## Ubiquinone biosynthesis protein (LOC100775943) in Glycine max

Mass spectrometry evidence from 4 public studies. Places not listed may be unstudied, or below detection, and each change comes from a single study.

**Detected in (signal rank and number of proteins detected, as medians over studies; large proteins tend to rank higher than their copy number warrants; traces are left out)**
- alternative protein food | rank 990 of 4300 (1 study)
- seed | rank 1600 of 3500 (1 study)
- leaf | rank 2500 of 7200 (1 study)
- root | rank 2900 of 5500 (1 study)